Protein content of the hypothalamus in diet-induced obese male mice (1 to 262 of 6300)

The hypothalamus was dissected from male C57BL/6J mice made obese by long-term feeding of a high-fat diet, 10 hours after a single subcutaneous injection of vehicle. The hypothalamus regulates feeding and energy balance and is rich in GLP-1 receptors. These are the vehicle-treated controls of a study testing a GLP-1 receptor agonist, the PPARα/γ dual agonist tesaglitazar, and a conjugate that links the two.

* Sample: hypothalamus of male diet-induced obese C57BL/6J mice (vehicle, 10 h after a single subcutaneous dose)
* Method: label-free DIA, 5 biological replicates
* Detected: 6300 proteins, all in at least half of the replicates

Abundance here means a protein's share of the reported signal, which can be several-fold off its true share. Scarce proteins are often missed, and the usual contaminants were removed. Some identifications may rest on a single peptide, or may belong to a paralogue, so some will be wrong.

* Hbb-b1 (Hemoglobin subunit beta-1) [6.3%]
* Tubb5 (Tubulin beta-5 chain) [4.7%]
* Mbp (Myelin basic protein) [3%]
* Hbbt1 (Beta-globin) [2.9%]
* Actb/Actg1 (Actin, cytoplasmic 1) [1.9%]
* Tuba4a (Tubulin alpha-4A chain) [1.7%]
* haemaglobin (Isoform of P01942, Alpha globin 1) [1.7%]
* Atp1a2 (Sodium/potassium-transporting ATPase subunit alpha-2) [1.6%]
* Plp1 (Myelin proteolipid protein) [1.5%]
* Atp5f1b (ATP synthase F(1) complex catalytic subunit beta, mitochondrial) [1.1%]
* Dpysl2 (Dihydropyrimidinase-related protein 2) [1.1%]
* Aldoa (Fructose-bisphosphate aldolase A) [0.99%]
* Gapdh (Glyceraldehyde-3-phosphate dehydrogenase) [0.93%]
* Atp5f1a (ATP synthase F(1) complex subunit alpha, mitochondrial) [0.83%]
* Ywhaz (14-3-3 protein zeta/delta) [0.8%]
* Atp1a3 (Sodium/potassium-transporting ATPase subunit alpha-3) [0.75%]
* Ppia (Peptidyl-prolyl cis-trans isomerase A) [0.71%]
* Ckb (Creatine kinase B-type) [0.69%]
* Hspa8 (Heat shock cognate 71 kDa protein) [0.66%]
* Alb (Albumin) [0.58%]
* Ldhb (L-lactate dehydrogenase B chain) [0.58%]
* Mif (Macrophage migration inhibitory factor) [0.53%]
* H4c1 (Histone H4) [0.52%]
* Stxbp1 (Syntaxin-binding protein 1) [0.49%]
* Atp1b1 (Sodium/potassium-transporting ATPase subunit beta-1) [0.49%]
* Pkm (Pyruvate kinase PKM) [0.49%]
* Tuba1a (Tubulin alpha-1A chain) [0.48%]
* Thy1 (Thy-1 membrane glycoprotein) [0.46%]
* Cltc (Clathrin heavy chain 1) [0.45%]
* Eno1 (Alpha-enolase) [0.44%]
* Slc6a11 (Sodium- and chloride-dependent GABA transporter 3) [0.43%]
* Tubb2a (Tubulin beta-2A chain) [0.43%]
* Rps27a (Ubiquitin-ribosomal protein eS31 fusion protein) [0.43%]
* Mdh2 (Malate dehydrogenase, mitochondrial) [0.4%]
* Mdh1 (Malate dehydrogenase, cytoplasmic) [0.4%]
* Cnp (2',3'-cyclic-nucleotide 3'-phosphodiesterase) [0.4%]
* Tpi1 (Triosephosphate isomerase) [0.38%]
* Cox6c (Cytochrome c oxidase subunit 6C) [0.35%]
* Uchl1 (Ubiquitin carboxyl-terminal hydrolase isozyme L1) [0.33%]
* Glul (Glutamine synthetase) [0.33%]
* Hsp90ab1 (Heat shock protein HSP 90-beta) [0.32%]
* Gnao1 (Guanine nucleotide-binding protein G(o) subunit alpha) [0.3%]
* Slc1a2 (Excitatory amino acid transporter 2) [0.3%]
* Slc25a5 (ADP/ATP translocase 2) [0.29%]
* Mog (Myelin-oligodendrocyte glycoprotein) [0.29%]
* Cs (Citrate synthase, mitochondrial) [0.28%]
* Idh3a (Isocitrate dehydrogenase [NAD] subunit alpha, mitochondrial) [0.27%]
* Hk1 (Hexokinase-1) [0.26%]
* Glud1 (Glutamate dehydrogenase 1, mitochondrial) [0.26%]
* Ca2 (Carbonic anhydrase 2) [0.25%]
* Aco2 (Aconitate hydratase, mitochondrial) [0.25%]
* Atp5pd (ATP synthase peripheral stalk subunit d, mitochondrial) [0.25%]
* Abat (4-aminobutyrate aminotransferase, mitochondrial) [0.24%]
* Ywhae (14-3-3 protein epsilon) [0.24%]
* Sptan1 (Spectrin alpha chain, non-erythrocytic 1) [0.24%]
* Pcp4 (Calmodulin regulator protein PCP4) [0.24%]
* Gnb2 (Guanine nucleotide-binding protein G(I)/G(S)/G(T) subunit beta-2) [0.24%]
* Vdac1 (Non-selective voltage-gated ion channel VDAC1) [0.23%]
* Tubb4b (Tubulin beta-4B chain) [0.23%]
* Nsf (Vesicle-fusing ATPase) [0.22%]
* Gstp1 (Glutathione S-transferase P 1) [0.22%]
* Slc25a4 (ADP/ATP translocase 1) [0.21%]
* Pgam1 (Phosphoglycerate mutase 1) [0.21%]
* Gm20390 (Nucleoside diphosphate kinase) [0.21%]
* Cfl1 (Cofilin-1) [0.21%]
* Eef1a2 (Elongation factor 1-alpha 2) [0.2%]
* Ndufa4 (Cytochrome c oxidase subunit NDUFA4) [0.2%]
* Ncam1 (Neural cell adhesion molecule 1) [0.19%]
* Tubb4a (Tubulin beta-4A chain) [0.19%]
* Slc25a3 (Solute carrier family 25 member 3) [0.19%]
* Tubb3 (Tubulin beta-3 chain) [0.19%]
* Sod1 (Superoxide dismutase [Cu-Zn]) [0.19%]
* Syn1 (Synapsin-1) [0.19%]
* Gfap (Glial fibrillary acidic protein) [0.19%]
* Crmp1 (Dihydropyrimidinase-related protein 1) [0.19%]
* Stx1b (Syntaxin-1B) [0.17%]
* Got1 (Aspartate aminotransferase, cytoplasmic) [0.17%]
* Ywhab (14-3-3 protein beta/alpha) [0.17%]
* Ckmt1 (Creatine kinase U-type, mitochondrial) [0.17%]
* Atp6v1b2 (V-type proton ATPase subunit B, brain isoform) [0.17%]
* Gpi (Glucose-6-phosphate isomerase) [0.16%]
* Pebp1 (Phosphatidylethanolamine-binding protein 1) [0.16%]
* Cox7a2 (Cytochrome c oxidase subunit 7A2, mitochondrial) [0.16%]
* Nefm (Neurofilament medium polypeptide) [0.16%]
* Gdi1 (Rab GDP dissociation inhibitor alpha) [0.16%]
* Atp6v1a (V-type proton ATPase catalytic subunit A) [0.16%]
* Prdx5 (Peroxiredoxin-5, mitochondrial) [0.16%]
* Got2 (Aspartate aminotransferase, mitochondrial) [0.16%]
* Mapt (Microtubule-associated protein tau) [0.15%]
* Calb2 (Calretinin) [0.15%]
* Nme1 (Nucleoside diphosphate kinase A) [0.15%]
* Aldoc (Fructose-bisphosphate aldolase C) [0.15%]
* Gpm6a (Neuronal membrane glycoprotein M6-a) [0.15%]
* Nefl (Neurofilament light polypeptide) [0.15%]
* Prdx6 (Peroxiredoxin-6) [0.15%]
* Pgk1 (Phosphoglycerate kinase 1) [0.14%]
* Vsnl1 (Visinin-like protein 1) [0.14%]
* Hspd1 (60 kDa heat shock protein, mitochondrial) [0.14%]
* Fkbp1a (Peptidyl-prolyl cis-trans isomerase FKBP1A) [0.14%]
* Calm1 (Calmodulin) [0.14%]
* Atp6v0d1 (V-type proton ATPase subunit d 1) [0.13%]
* Atp5mf (ATP synthase F(0) complex subunit f, mitochondrial) [0.13%]
* Pgrmc1 (Membrane-associated progesterone receptor component 1) [0.13%]
* Prdx1 (Peroxiredoxin-1) [0.13%]
* H2bc14/H2bc9/H2bc18/… (Histone H2B type 1-M) [0.13%]
* Ywhaq (14-3-3 protein theta) [0.13%]
* Hsp90aa1 (Heat shock protein HSP 90-alpha) [0.13%]
* Ppp3cb (Serine/threonine-protein phosphatase 2B catalytic subunit beta isoform) [0.13%]
* Basp1 (Brain acid soluble protein 1) [0.13%]
* Ppp2r1a (Serine/threonine-protein phosphatase 2A 65 kDa regulatory subunit A alpha isoform) [0.13%]
* Hnrnpa2b1 (Heterogeneous nuclear ribonucleoproteins A2/B1) [0.13%]
* Ndrg2 (Protein NDRG2) [0.13%]
* Hpcal4 (Hippocalcin-like protein 4) [0.13%]
* Atp5mj (ATP synthase F(0) complex subunit j, mitochondrial) [0.13%]
* Sv2a (Synaptic vesicle glycoprotein 2A) [0.13%]
* Pcsk1n (ProSAAS) [0.12%]
* Gap43 (Neuromodulin) [0.12%]
* Sptbn1 (Spectrin beta chain, non-erythrocytic 1) [0.12%]
* Gnb1 (Guanine nucleotide-binding protein G(I)/G(S)/G(T) subunit beta-1) [0.12%]
* Vdac2 (Non-selective voltage-gated ion channel VDAC2) [0.12%]
* Atp1b2 (Sodium/potassium-transporting ATPase subunit beta-2) [0.12%]
* Ahcyl2 (Putative adenosylhomocysteinase 3) [0.12%]
* Atp5po (ATP synthase peripheral stalk subunit OSCP, mitochondrial) [0.11%]
* Gsta3 (Glutathione S-transferase A3) [0.11%]
* Tagln3 (Transgelin-3) [0.11%]
* Eno2 (Gamma-enolase) [0.11%]
* Uqcrb (Cytochrome b-c1 complex subunit 7) [0.11%]
* Ap2m1 (AP-2 complex subunit mu) [0.11%]
* Camk2a (Calcium/calmodulin-dependent protein kinase type II subunit alpha) [0.11%]
* Gstm1 (Glutathione S-transferase Mu 1) [0.11%]
* Pfkm (ATP-dependent 6-phosphofructokinase, muscle type) [0.11%]
* Ywhag (14-3-3 protein gamma) [0.11%]
* Ina (Alpha-internexin) [0.11%]
* Tubb2b (Tubulin beta-2B chain) [0.11%]
* Atp1a1 (Sodium/potassium-transporting ATPase subunit alpha-1) [0.11%]
* Pdha1 (Pyruvate dehydrogenase E1 component subunit alpha, somatic form, mitochondrial) [0.11%]
* Lsamp (Limbic system-associated membrane protein) [0.11%]
* Ak1 (Adenylate kinase isoenzyme 1) [0.11%]
* Pura (Transcriptional activator protein Pur-alpha) [0.1%]
* Septin7 (Septin-7) [0.1%]
* Eef1a1 (Elongation factor 1-alpha 1) [0.1%]
* Uqcrfs1 (Cytochrome b-c1 complex subunit Rieske, mitochondrial) [0.1%]
* Vcp (Transitional endoplasmic reticulum ATPase) [0.1%]
* Dnm1 (Dynamin-1) [0.1%]
* Cox4i1 (Cytochrome c oxidase subunit 4 isoform 1, mitochondrial) [0.1%]
* Arf3/Arf1 (ADP-ribosylation factor 3) [0.099%]
* Gad2 (Glutamate decarboxylase 2) [0.098%]
* Cend1 (Cell cycle exit and neuronal differentiation protein 1) [0.097%]
* Rhoa (Transforming protein RhoA) [0.097%]
* Ap2a1 (AP-2 complex subunit alpha-1) [0.095%]
* Mag (Myelin-associated glycoprotein) [0.095%]
* Map6 (Microtubule-associated protein 6) [0.094%]
* Gnai2 (Guanine nucleotide-binding protein G(i) subunit alpha-2) [0.094%]
* Hpca (Neuron-specific calcium-binding protein hippocalcin) [0.093%]
* Syt1 (Synaptotagmin-1) [0.093%]
* Stip1 (Stress-induced-phosphoprotein 1) [0.092%]
* Epb41l3 (Band 4.1-like protein 3) [0.092%]
* Ap2s1 (AP-2 complex subunit sigma) [0.092%]
* Apoa1 (Apolipoprotein A-I) [0.091%]
* Syp (Synaptophysin) [0.09%]
* Vim (Vimentin) [0.09%]
* Pacsin1 (Protein kinase C and casein kinase substrate in neurons protein 1) [0.089%]
* Aldh2 (Aldehyde dehydrogenase, mitochondrial) [0.089%]
* Gstm5 (Glutathione S-transferase Mu 5) [0.089%]
* Hspa9 (Stress-70 protein, mitochondrial) [0.088%]
* Tpm1 (Isoform of P58771, Tropomyosin alpha-1 chain) [0.088%]
* Ddah1 (N(G),N(G)-dimethylarginine dimethylaminohydrolase 1) [0.088%]
* Anxa5 (Annexin A5) [0.088%]
* Ldha (L-lactate dehydrogenase A chain) [0.086%]
* Bin1 (Myc box-dependent-interacting protein 1) [0.086%]
* Dpysl3 (Dihydropyrimidinase-related protein 3) [0.084%]
* Syn2 (Synapsin-2) [0.084%]
* Map1a (Microtubule-associated protein 1A) [0.084%]
* Cd81 (CD81 antigen) [0.083%]
* Dgkq (Diacylglycerol kinase theta) [0.083%]
* Cox5b (Cytochrome c oxidase subunit 5B, mitochondrial) [0.083%]
* Ube2v2 (Ubiquitin-conjugating enzyme E2 variant 2) [0.082%]
* Vat1l (Synaptic vesicle membrane protein VAT-1 homolog-like) [0.081%]
* Qdpr (Dihydropteridine reductase) [0.081%]
* Bcan (Brevican core protein) [0.08%]
* Ndufs1 (NADH-ubiquinone oxidoreductase 75 kDa subunit, mitochondrial) [0.08%]
* Slc25a12 (Electrogenic aspartate/glutamate antiporter SLC25A12, mitochondrial) [0.08%]
* Atp5f1c (ATP synthase F(1) complex subunit gamma, mitochondrial) [0.079%]
* Eno3 (Beta-enolase) [0.079%]
* Map2 (Microtubule-associated protein 2) [0.078%]
* Atp6v0a1 (V-type proton ATPase 116 kDa subunit a 1) [0.077%]
* Snca (Alpha-synuclein) [0.076%]
* Ndufa13 (NADH dehydrogenase [ubiquinone] 1 alpha subcomplex subunit 13) [0.076%]
* Gstm2 (Glutathione S-transferase Mu 2) [0.075%]
* Ncdn (Neurochondrin) [0.075%]
* Nptn (Neuroplastin) [0.074%]
* Rab10 (Ras-related protein Rab-10) [0.073%]
* Calr (Calreticulin) [0.073%]
* Ndufv1 (NADH dehydrogenase [ubiquinone] flavoprotein 1, mitochondrial) [0.073%]
* Ndufa12 (NADH dehydrogenase [ubiquinone] 1 alpha subcomplex subunit 12) [0.072%]
* Tuba1c (Tubulin alpha-1C chain) [0.071%]
* Arhgap22 (Rho GTPase-activating protein 22) [0.071%]
* Txn (Thioredoxin) [0.07%]
* Cltb (Clathrin light chain B) [0.07%]
* Ran (GTP-binding nuclear protein Ran) [0.07%]
* Skp1 (S-phase kinase-associated protein 1) [0.069%]
* Rtn1 (Isoform of Q8K0T0, Reticulon) [0.069%]
* Aldh5a1 (Succinate-semialdehyde dehydrogenase, mitochondrial) [0.068%]
* Sh3gl2 (Endophilin-A1) [0.068%]
* Scg2 (Secretogranin-2) [0.067%]
* Pdxp (Chronophin) [0.067%]
* Pcbp2 (Poly(rC)-binding protein 2) [0.066%]
* Pygb (Glycogen phosphorylase, brain form) [0.065%]
* Cox7b (Cytochrome c oxidase subunit 7B, mitochondrial) [0.065%]
* Uqcrh (Cytochrome b-c1 complex subunit 6, mitochondrial) [0.064%]
* Phb1 (Prohibitin 1) [0.063%]
* Ppp3r1 (Calcineurin subunit B type 1) [0.063%]
* Fth1 (Ferritin heavy chain) [0.063%]
* Ndufa10 (NADH dehydrogenase [ubiquinone] 1 alpha subcomplex subunit 10, mitochondrial) [0.063%]
* Otub1 (Ubiquitin thioesterase OTUB1) [0.063%]
* Slc1a3 (Excitatory amino acid transporter 1) [0.063%]
* Gda (Guanine deaminase) [0.062%]
* Ddt (D-dopachrome decarboxylase) [0.062%]
* Hnrnpk (Heterogeneous nuclear ribonucleoprotein K) [0.062%]
* Cycs (Cytochrome c, somatic) [0.062%]
* Snap25 (Synaptosomal-associated protein 25) [0.062%]
* Sirpa (Tyrosine-protein phosphatase non-receptor type substrate 1) [0.061%]
* Slc4a4 (Isoform of O88343, Anion exchange protein) [0.061%]
* Ndufs2 (NADH dehydrogenase [ubiquinone] iron-sulfur protein 2, mitochondrial) [0.061%]
* Uqcrq (Cytochrome b-c1 complex subunit 8) [0.06%]
* Ndufs6 (NADH dehydrogenase [ubiquinone] iron-sulfur protein 6, mitochondrial) [0.06%]
* Septin6 (Septin-6) [0.06%]
* Vapb (Vesicle-associated membrane protein-associated protein B) [0.059%]
* Calb1 (Calbindin) [0.059%]
* Asrgl1 (Isoaspartyl peptidase/L-asparaginase) [0.058%]
* Hnrnpa1 (Heterogeneous nuclear ribonucleoprotein A1) [0.058%]
* Hdgfl3 (Hepatoma-derived growth factor-related protein 3) [0.058%]
* Septin5 (Septin-5) [0.057%]
* Camk2b (Isoform of P28652, Calcium/calmodulin-dependent protein kinase II, beta, isoform CRA_b) [0.057%]
* Sdha (Succinate dehydrogenase [ubiquinone] flavoprotein subunit, mitochondrial) [0.057%]
* Ttc3 (Isoform of O88196, E3 ubiquitin-protein ligase TTC3) [0.057%]
* Sucla2 (Succinate--CoA ligase [ADP-forming] subunit beta, mitochondrial) [0.057%]
* Pcmt1 (Protein-L-isoaspartate(D-aspartate) O-methyltransferase) [0.056%]
* Phb2 (Prohibitin-2) [0.056%]
* Glo1 (Lactoylglutathione lyase) [0.056%]
* Cisd1 (CDGSH iron-sulfur domain-containing protein 1) [0.056%]
* Marcks (Myristoylated alanine-rich C-kinase substrate) [0.055%]
* Tnr (Tenascin-R) [0.055%]
* Vcan (Versican core protein) [0.055%]
* Uqcrc2 (Cytochrome b-c1 complex subunit 2, mitochondrial) [0.055%]
* Pafah1b2 (Platelet-activating factor acetylhydrolase IB subunit alpha2) [0.055%]
* Eif4a2 (Eukaryotic initiation factor 4A-II) [0.055%]
* Gsta4 (Glutathione S-transferase A4) [0.055%]
* Hspe1 (10 kDa heat shock protein, mitochondrial) [0.055%]
* Gdi2 (Rab GDP dissociation inhibitor beta) [0.054%]
* H1-4 (Histone H1.4) [0.054%]
* Sdhb (Succinate dehydrogenase [ubiquinone] iron-sulfur subunit, mitochondrial) [0.054%]
* Stmn1 (Stathmin) [0.054%]
* Cct7 (T-complex protein 1 subunit eta) [0.054%]
* Sod2 (Superoxide dismutase [Mn], mitochondrial) [0.054%]
* Cfl2 (Cofilin-2) [0.054%]
* Fscn1 (Fascin) [0.054%]
* Dlst (Dihydrolipoyllysine-residue succinyltransferase component of 2-oxoglutarate dehydrogenase complex, mitochondrial) [0.053%]
* Phgdh (D-3-phosphoglycerate dehydrogenase) [0.053%]
* Amph (Amphiphysin) [0.053%]
* Idh2 (Isocitrate dehydrogenase [NADP], mitochondrial) [0.053%]
* Arhgdia (Rho GDP-dissociation inhibitor 1) [0.053%]

Values are each protein's share of the total measured protein signal. Haemoglobin chains and albumin rank highly, which reflects blood retained in the dissected tissue. Myelin proteins (Mbp, Plp1, Mog, Cnp) are prominent, as are astrocyte proteins such as the glutamate transporter Slc1a2, the GABA transporter Slc6a11 and glutamine synthetase, showing that glia and white-matter tracts make up much of the sample alongside neurons.